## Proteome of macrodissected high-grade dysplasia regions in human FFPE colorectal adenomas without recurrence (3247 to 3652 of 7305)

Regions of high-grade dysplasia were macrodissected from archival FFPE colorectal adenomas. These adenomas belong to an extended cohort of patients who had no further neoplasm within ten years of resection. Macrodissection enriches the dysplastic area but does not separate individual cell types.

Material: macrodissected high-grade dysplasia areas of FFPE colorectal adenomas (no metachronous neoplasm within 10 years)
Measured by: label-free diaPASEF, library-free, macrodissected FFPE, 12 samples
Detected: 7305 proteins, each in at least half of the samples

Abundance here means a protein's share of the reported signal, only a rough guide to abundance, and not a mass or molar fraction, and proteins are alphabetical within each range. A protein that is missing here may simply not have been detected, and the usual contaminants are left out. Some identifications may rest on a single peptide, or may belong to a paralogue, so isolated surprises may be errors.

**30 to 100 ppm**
gene name	protein
AAK1	AP2-associated protein kinase 1
AAMDC	Mth938 domain-containing protein
ACAP2	Arf-GAP with coiled-coil, ANK repeat and PH domain-containing protein 2
ADAM17	Disintegrin and metalloproteinase domain-containing protein 17
ADGRA3	Adhesion G protein-coupled receptor A3
AGBL3	Cytosolic carboxypeptidase 3
AGT	Angiotensinogen
AHCYL2	Adenosylhomocysteinase 3
AKAP17A	A-kinase anchor protein 17A
ANAPC7	Anaphase-promoting complex subunit 7
ANKRD28	Serine/threonine-protein phosphatase 6 regulatory ankyrin repeat subunit A
APOD	Apolipoprotein D
APOL1	Apolipoprotein L1
ARHGAP4	Rho GTPase-activating protein 4
ARHGEF18	Rho guanine nucleotide exchange factor 18
ARHGEF40	Rho guanine nucleotide exchange factor 40
ARL6IP1	ADP-ribosylation factor-like protein 6-interacting protein 1
ARMT1	Damage-control phosphatase ARMT1
ARPIN	Arpin
ASH2L	Set1/Ash2 histone methyltransferase complex subunit ASH2
ASMTL	Probable bifunctional dTTP/UTP pyrophosphatase/methyltransferase protein
ASNS	Asparagine synthetase [glutamine-hydrolyzing]
ATG4B	Cysteine protease ATG4B
ATG7	Ubiquitin-like modifier-activating enzyme ATG7
ATOX1	Copper transport protein ATOX1
ATP1A3	Sodium/potassium-transporting ATPase subunit alpha-3
ATP5F1E/ATP5F1EP2	ATP synthase F(1) complex subunit epsilon, mitochondrial
ATP5MK	ATP synthase F(0) complex subunit k, mitochondrial
ATP8B1	Phospholipid-transporting ATPase IC
ATPAF1	ATP synthase mitochondrial F1 complex assembly factor 1
AVEN	Cell death regulator Aven
B3GNT3	N-acetyllactosaminide beta-1,3-N-acetylglucosaminyltransferase 3
BACC1	BPTF-associated chromatin complex component 1
BCAT2	Branched-chain-amino-acid aminotransferase, mitochondrial
BCL2L13	Bcl-2-like protein 13
BID	BH3-interacting domain death agonist
BIN1	Myc box-dependent-interacting protein 1
BMP2K	BMP-2-inducible protein kinase
BRD4	Bromodomain-containing protein 4
BTF3	Transcription factor BTF3
C2CD5	C2 domain-containing protein 5
C4BPA	C4b-binding protein alpha chain
CALML4	Calmodulin-like protein 4
CAMSAP3	Calmodulin-regulated spectrin-associated protein 3
CD14	Monocyte differentiation antigen CD14
CD38	ADP-ribosyl cyclase/cyclic ADP-ribose hydrolase 1
CD59	CD59 glycoprotein
CDCP1	CUB domain-containing protein 1
CDK2	Cyclin-dependent kinase 2
CEMIP2	Cell surface hyaluronidase CEMIP2
CEP164	Centrosomal protein of 164 kDa
CFAP54	Cilia- and flagella-associated protein 54
CHORDC1	Cysteine and histidine-rich domain-containing protein 1
CHRAC1	Chromatin accessibility complex protein 1
CISD1	CDGSH iron-sulfur domain-containing protein 1
CLIP1	CAP-Gly domain-containing linker protein 1
CLMN	Calmin
COA4	Cytochrome c oxidase assembly factor 4 homolog, mitochondrial
COL5A1	Collagen alpha-1(V) chain
COPS2	COP9 signalosome complex subunit 2
COPS7A	COP9 signalosome complex subunit 7a
COPS8	COP9 signalosome complex subunit 8
COQ10B	Coenzyme Q-binding protein COQ10 homolog B, mitochondrial
COQ6	Ubiquinone biosynthesis monooxygenase COQ6, mitochondrial
COQ9	Ubiquinone biosynthesis protein COQ9, mitochondrial
CPNE2	Copine-2
CREB1	Cyclic AMP-responsive element-binding protein 1
CRTAP	Cartilage-associated protein
CSNK1E	Casein kinase I isoform epsilon
CSNK1G3	Casein kinase I isoform gamma-3
CSTF2T	Cleavage stimulation factor subunit 2 tau variant
CTBS	Di-N-acetylchitobiase
CTPS2	CTP synthase 2
CTSA	Lysosomal protective protein
CUTC	Copper homeostasis protein cutC homolog
CYP2J2	Cytochrome P450 2J2
DAGLB	Diacylglycerol lipase-beta
DDX20	Probable ATP-dependent RNA helicase DDX20
DDX24	ATP-dependent RNA helicase DDX24
DDX39A	ATP-dependent RNA helicase DDX39A
DDX50	ATP-dependent RNA helicase DDX50
DHFR	Dihydrofolate reductase
DHRS7B	Dehydrogenase/reductase SDR family member 7B
DHX36	ATP-dependent DNA/RNA helicase DHX36
DIDO1	Death-inducer obliterator 1
DLG3	Disks large homolog 3
DNAJB2	DnaJ homolog subfamily B member 2
DNAJC17	DnaJ homolog subfamily C member 17
DOCK1	Dedicator of cytokinesis protein 1
DOP1B	Protein DOP1B
DPP9	Dipeptidyl peptidase 9
DRAP1	Dr1-associated corepressor
DUSP12	Dual specificity protein phosphatase 12
DYSF	Dysferlin
EDEM3	ER degradation-enhancing alpha-mannosidase-like protein 3
EFL1	Elongation factor-like GTPase 1
EHBP1L1	EH domain-binding protein 1-like protein 1
EIF2D	Eukaryotic translation initiation factor 2D
EIF4G3	Eukaryotic translation initiation factor 4 gamma 3
ELANE	Neutrophil elastase
ELMO1	Engulfment and cell motility protein 1
ENAH	Protein enabled homolog
EPB41L3	Band 4.1-like protein 3
EPHB2	Ephrin type-B receptor 2
ERAL1	GTPase Era, mitochondrial
ERF	ETS domain-containing transcription factor ERF
ERN2	Serine/threonine-protein kinase/endoribonuclease IRE2
EVPL	Envoplakin
EXOC7	Exocyst complex component 7
FAM114A1	Protein NOXP20
FAM3A	Protein FAM3A
FBXL18	F-box/LRR-repeat protein 18
FBXL8	F-box/LRR-repeat protein 8
FCER1G	High affinity immunoglobulin epsilon receptor subunit gamma
FCGRT	IgG receptor FcRn large subunit p51
FCHO2	F-BAR domain only protein 2
FCSK	L-fucose kinase
FERMT2	Fermitin family homolog 2
FGD4	FYVE, RhoGEF and PH domain-containing protein 4
FGL2	Fibroleukin
FHIP1B	FHF complex subunit HOOK-interacting protein 1B
FHIP2A	FHF complex subunit HOOK interacting protein 2A
FLAD1	FAD synthase
FUT6	4-galactosyl-N-acetylglucosaminide 3-alpha-L-fucosyltransferase FUT6
GALC	Galactocerebrosidase
GALT	Galactose-1-phosphate uridylyltransferase
GATD1	Glutamine amidotransferase-like class 1 domain-containing protein 1
GBP1	Guanylate-binding protein 1
GCC2	GRIP and coiled-coil domain-containing protein 2
GCLM	Glutamate--cysteine ligase regulatory subunit
GDPD3	Lysophospholipase D GDPD3
GEMIN2	Gem-associated protein 2
GFM2	Ribosome-releasing factor 2, mitochondrial
GGACT	Gamma-glutamylaminecyclotransferase
GGT3P/GGT2P	Putative glutathione hydrolase 3 proenzyme
GHDC	GH3 domain-containing protein
GINS3	DNA replication complex GINS protein PSF3
GIPC2	PDZ domain-containing protein GIPC2
GIT2	ARF GTPase-activating protein GIT2
GLCE	D-glucuronyl C5-epimerase
GNB1L	Guanine nucleotide-binding protein subunit beta-like protein 1
GNB2	Guanine nucleotide-binding protein G(I)/G(S)/G(T) subunit beta-2
GOLGA5	Golgin subfamily A member 5
GOLPH3L	Golgi phosphoprotein 3-like
GOSR1	Golgi SNAP receptor complex member 1
GPAA1	GPI-anchor transamidase component GPAA1
GPD1	Glycerol-3-phosphate dehydrogenase [NAD(+)], cytoplasmic
GPKOW	G-patch domain and KOW motifs-containing protein
GTF3C3	General transcription factor 3C polypeptide 3
HACD3	Very-long-chain (3R)-3-hydroxyacyl-CoA dehydratase 3
HBS1L	HBS1-like protein
HDAC3	Histone deacetylase 3
HDDC2	5'-deoxynucleotidase HDDC2
HMGCR	3-hydroxy-3-methylglutaryl-coenzyme A reductase
HSCB	Iron-sulfur cluster co-chaperone protein HscB
HSD17B8	(3R)-3-hydroxyacyl-CoA dehydrogenase
HTT	Huntingtin
IFI16	Gamma-interferon-inducible protein 16
IGKV2D-24/IGKV2-24	Probable non-functional immunoglobulin kappa variable 2D-24
IGLV1-51	Immunoglobulin lambda variable 1-51
IMPA2	Inositol monophosphatase 2
INPPL1	Phosphatidylinositol 3,4,5-trisphosphate 5-phosphatase 2
ISY1	Pre-mRNA-splicing factor ISY1 homolog
ITM2C	Integral membrane protein 2C
ITPA	Inosine triphosphate pyrophosphatase
KATNA1	Katanin p60 ATPase-containing subunit A1
KCNQ1	Potassium voltage-gated channel subfamily KQT member 1
KEAP1	Kelch-like ECH-associated protein 1
KIF11	Kinesin-like protein KIF11
KIF1B	Kinesin-like protein KIF1B
KIFBP	KIF-binding protein
LEMD3	Inner nuclear membrane protein Man1
LIMS1	LIM and senescent cell antigen-like-containing domain protein 1
LPCAT4	Lysophospholipid acyltransferase LPCAT4
LRRFIP2	Leucine-rich repeat flightless-interacting protein 2
LRSAM1	E3 ubiquitin-protein ligase LRSAM1
LSM14A	Protein LSM14 homolog A
LSM4	U6 snRNA-associated Sm-like protein LSm4
LSM5	U6 snRNA-associated Sm-like protein LSm5
LYRM4	LYR motif-containing protein 4
LZIC	Protein LZIC
MACROH2A2	Core histone macro-H2A.2
MAIP1	m-AAA protease-interacting protein 1, mitochondrial
MARK2	Serine/threonine-protein kinase MARK2
MED20	Mediator of RNA polymerase II transcription subunit 20
METAP1	Methionine aminopeptidase 1
METTL15	12S rRNA N(4)-cytidine methyltransferase METTL15
METTL3	N(6)-adenosine-methyltransferase catalytic subunit METTL3
MFF	Mitochondrial fission factor
MICAL2	[F-actin]-monooxygenase MICAL2
MID1	E3 ubiquitin-protein ligase Midline-1
MIX23	Protein MIX23
MKRN2	E3 ubiquitin-protein ligase makorin-2
MMTAG2	Multiple myeloma tumor-associated protein 2
MOCS3	Adenylyltransferase and sulfurtransferase MOCS3
MPC2	Mitochondrial pyruvate carrier 2
MRI1	Methylthioribose-1-phosphate isomerase
MRM1	rRNA methyltransferase 1, mitochondrial
MRPL14	Large ribosomal subunit protein uL14m
MRPL48	Large ribosomal subunit protein mL48
MRPS26	Small ribosomal subunit protein mS26
MRPS6	Small ribosomal subunit protein bS6m
MRPS9	Small ribosomal subunit protein uS9m
MSH2	DNA mismatch repair protein Msh2
MSH3	DNA mismatch repair protein Msh3
MSRB2	Methionine-R-sulfoxide reductase B2, mitochondrial
MTARC2	Mitochondrial amidoxime reducing component 2
MTHFS	5-formyltetrahydrofolate cyclo-ligase
MTIF2	Translation initiation factor IF-2, mitochondrial
MTMR1	Phosphatidylinositol-3-phosphate phosphatase MTMR1
MTRF1	Peptide chain release factor 1, mitochondrial
MUC5AC	Mucin-5AC
MYO1F	Unconventional myosin-If
MZT2B/MZT2A	Mitotic-spindle organizing protein 2B
NAT1	Arylamine N-acetyltransferase 1
NAXD	ATP-dependent (S)-NAD(P)H-hydrate dehydratase
NCBP3	Nuclear cap-binding protein subunit 3
NCK2	Cytoplasmic protein NCK2
NDUFS4	NADH dehydrogenase [ubiquinone] iron-sulfur protein 4, mitochondrial
NECTIN2	Nectin-2
NELFCD	Negative elongation factor C/D
NEO1	Neogenin
NFKB1	Nuclear factor NF-kappa-B p105 subunit
NGLY1	Peptide-N(4)-(N-acetyl-beta-glucosaminyl)asparagine amidase
NHERF2	Na(+)/H(+) exchange regulatory cofactor NHE-RF2
NMNAT1	Nicotinamide/nicotinic acid mononucleotide adenylyltransferase 1
NOL4L	Nucleolar protein 4-like
NOP14	Nucleolar protein 14
NPM3	Nucleoplasmin-3
NRAS	GTPase NRas
NRBP1	Nuclear receptor-binding protein
NRDC	Nardilysin
NT5C3A	Cytosolic 5'-nucleotidase 3A
NT5DC2	5'-nucleotidase domain-containing protein 2
NUDT16L1	Tudor-interacting repair regulator protein
NUFIP2	FMR1-interacting protein NUFIP2
NUP50	Nuclear pore complex protein Nup50
NUP58	Nucleoporin p58/p45
P4HA2	Prolyl 4-hydroxylase subunit alpha-2
PAAF1	Proteasomal ATPase-associated factor 1
PAFAH2	Platelet-activating factor acetylhydrolase 2, cytoplasmic
PANK2	Pantothenate kinase 2, mitochondrial
PARD6B	Partitioning defective 6 homolog beta
PARP10	Protein mono-ADP-ribosyltransferase PARP10
PARP9	Protein mono-ADP-ribosyltransferase PARP9
PBK	Lymphokine-activated killer T-cell-originated protein kinase
PDK2	[Pyruvate dehydrogenase (acetyl-transferring)] kinase isozyme 2, mitochondrial
PDLIM2	PDZ and LIM domain protein 2
PDPK1	3-phosphoinositide-dependent protein kinase 1
PDS5A	Sister chromatid cohesion protein PDS5 homolog A
PDZK1IP1	PDZK1-interacting protein 1
PGGT1B	Geranylgeranyl transferase type-1 subunit beta
PGLYRP2	N-acetylmuramoyl-L-alanine amidase
PGM2L1	Glucose 1,6-bisphosphate synthase
PHKA2	Phosphorylase b kinase regulatory subunit alpha, liver isoform
PHLDB1	Pleckstrin homology-like domain family B member 1
PHRF1	PHD and RING finger domain-containing protein 1
PI4KA	Phosphatidylinositol 4-kinase alpha
PITPNA	Phosphatidylinositol transfer protein alpha isoform
PLBD2	Putative phospholipase B-like 2
PLCG2	1-phosphatidylinositol 4,5-bisphosphate phosphodiesterase gamma-2
PLEKHA5	Pleckstrin homology domain-containing family A member 5
PLTP	Phospholipid transfer protein
PNKD	Probable thioesterase PNKD
POLG	DNA polymerase subunit gamma-1
POLR2C	DNA-directed RNA polymerase II subunit RPB3
POLR2L	DNA-directed RNA polymerases I, II, and III subunit RPABC5
POLR2M	DNA-directed RNA polymerase II subunit GRINL1A
POM121C	Nuclear envelope pore membrane protein POM 121C
PON1	Serum paraoxonase/arylesterase 1
PPM1H	Protein phosphatase 1H
PPP2R5A	Serine/threonine-protein phosphatase 2A 56 kDa regulatory subunit alpha isoform
PPP4R1	Serine/threonine-protein phosphatase 4 regulatory subunit 1
PPP6R1	Serine/threonine-protein phosphatase 6 regulatory subunit 1
PRKCA	Protein kinase C alpha type
PRKD2	Serine/threonine-protein kinase D2
PRORP	Mitochondrial ribonuclease P catalytic subunit
PRRC2B	Protein PRRC2B
PRUNE1	Exopolyphosphatase PRUNE1
PSAT1	Phosphoserine aminotransferase
PSMD10	26S proteasome non-ATPase regulatory subunit 10
PSME3IP1	PSME3-interacting protein
PSMG2	Proteasome assembly chaperone 2
PTPRCAP	Protein tyrosine phosphatase receptor type C-associated protein
QPCT	Glutaminyl-peptide cyclotransferase
RAB13	Ras-related protein Rab-13
RAB22A	Ras-related protein Rab-22A
RANBP10	Ran-binding protein 10
RBP1	Retinol-binding protein 1
RCN3	Reticulocalbin-3
RIPK3	Receptor-interacting serine/threonine-protein kinase 3
RMDN1	Regulator of microtubule dynamics protein 1
RNF170	E3 ubiquitin-protein ligase RNF170
RNF40	E3 ubiquitin-protein ligase BRE1B
RPAP3	RNA polymerase II-associated protein 3
RPS17	Small ribosomal subunit protein eS17
RPS27L	Ribosomal protein eS27-like
RSRC2	Arginine/serine-rich coiled-coil protein 2
SCAF1	Splicing factor, arginine/serine-rich 19
SCIN	Scinderin
SDC4	Syndecan-4
SDCBP2	Syntenin-2
SDF4	45 kDa calcium-binding protein
SEMA4B	Semaphorin-4B
SETD3	Actin-histidine N-methyltransferase
SF3B4	Splicing factor 3B subunit 4
SGPL1	Sphingosine-1-phosphate lyase 1
SHC1	SHC-transforming protein 1
SLC16A3	Monocarboxylate transporter 4
SLC25A4	ADP/ATP translocase 1
SLC27A3	Long-chain fatty acid transport protein 3
SLMAP	Sarcolemmal membrane-associated protein
SMAD3	Mothers against decapentaplegic homolog 3
SMAP2	Stromal membrane-associated protein 2
SMPD3	Sphingomyelin phosphodiesterase 3
SNF8	Vacuolar-sorting protein SNF8
SNX15	Sorting nexin-15
SOWAHB	Ankyrin repeat domain-containing protein SOWAHB
SP100	Nuclear autoantigen Sp-100
SPATA20	Spermatogenesis-associated protein 20
SPECC1L	Cytospin-A
SRCAP	Helicase SRCAP
SRP72	Signal recognition particle subunit SRP72
SRP9	Signal recognition particle 9 kDa protein
STAP2	Signal-transducing adaptor protein 2
STRN4	Striatin-4
STXBP6	Syntaxin-binding protein 6
SUPT4H1	Transcription elongation factor SPT4
SYMPK	Symplekin
SYNPO2	Synaptopodin-2
TACO1	Translational activator of cytochrome c oxidase 1
TAOK3	Serine/threonine-protein kinase TAO3
TBC1D22A	TBC1 domain family member 22A
TBC1D23	TBC1 domain family member 23
TBCC	Tubulin-specific chaperone C
TDP2	Tyrosyl-DNA phosphodiesterase 2
TELO2	Telomere length regulation protein TEL2 homolog
THG1L	Probable tRNA(His) guanylyltransferase
THOC1	THO complex subunit 1
THOC3	THO complex subunit 3
THOC7	THO complex subunit 7
TIAL1	Nucleolysin TIAR
TIMM9	Mitochondrial import inner membrane translocase subunit Tim9
TIPRL	TIP41-like protein
TLE3	Transducin-like enhancer protein 3
TM9SF3	Transmembrane 9 superfamily member 3
TMA7B/TMA7	Translation machinery-associated protein 7B
TMED2	Transmembrane emp24 domain-containing protein 2
TMEM70	Transmembrane protein 70, mitochondrial
TMEM97	Sigma intracellular receptor 2
TMUB1	Transmembrane and ubiquitin-like domain-containing protein 1
TMX2	Thioredoxin-related transmembrane protein 2
TNXB	Tenascin-X
TOM1L1	TOM1-like protein 1
TONSL	Tonsoku-like protein
TPBG	Trophoblast glycoprotein
TRABD	TraB domain-containing protein
TRAPPC9	Trafficking protein particle complex subunit 9
TRIM29	Tripartite motif-containing protein 29
TRIP11	Thyroid receptor-interacting protein 11
TRPS1	Zinc finger transcription factor Trps1
TSNAX	Translin-associated protein X
TSR1	Pre-rRNA-processing protein TSR1 homolog
TTC13	Tetratricopeptide repeat protein 13
TTC39A	Tetratricopeptide repeat protein 39A
TTC39B	Tetratricopeptide repeat protein 39B
TUBG1	Tubulin gamma-1 chain
UAP1L1	UDP-N-acetylhexosamine pyrophosphorylase-like protein 1
UBAP2L	Ubiquitin-associated protein 2-like
UBE2R2	Ubiquitin-conjugating enzyme E2 R2
UBE2Z	Ubiquitin-conjugating enzyme E2 Z
UBE3A	Ubiquitin-protein ligase E3A
UBE3C	Ubiquitin-protein ligase E3C
UBQLN4	Ubiquilin-4
UBR5	E3 ubiquitin-protein ligase UBR5
UNC13D	Protein unc-13 homolog D
UPF2	Regulator of nonsense transcripts 2
USE1	Vesicle transport protein USE1
USP19	Ubiquitin carboxyl-terminal hydrolase 19
USP24	Ubiquitin carboxyl-terminal hydrolase 24
USP47	Ubiquitin carboxyl-terminal hydrolase 47
USP8	Ubiquitin carboxyl-terminal hydrolase 8
VAV1	Proto-oncogene vav
VIRMA	Protein virilizer homolog
VMA12	Vacuolar ATPase assembly protein VMA12
VPS16	Vacuolar protein sorting-associated protein 16 homolog
VPS8	Vacuolar protein sorting-associated protein 8 homolog
VWF	von Willebrand factor
WAS	Actin nucleation-promoting factor WAS
WASHC4	WASH complex subunit 4
WDR33	pre-mRNA 3' end processing protein WDR33
WDR44	WD repeat-containing protein 44
WDR70	WD repeat-containing protein 70
WDR89	WD repeat-containing protein 89
XPO4	Exportin-4
XPO5	Exportin-5
YAP1	Transcriptional coactivator YAP1
YIPF3	Protein YIPF3
YIPF6	Protein YIPF6
YTHDF3	YTH domain-containing family protein 3
ZC3H18	Zinc finger CCCH domain-containing protein 18
ZDHHC5	Palmitoyltransferase ZDHHC5
ZFPL1	Zinc finger protein-like 1
ZFR	Zinc finger RNA-binding protein
ZNF592	Zinc finger protein 592
ZSCAN18	Zinc finger and SCAN domain-containing protein 18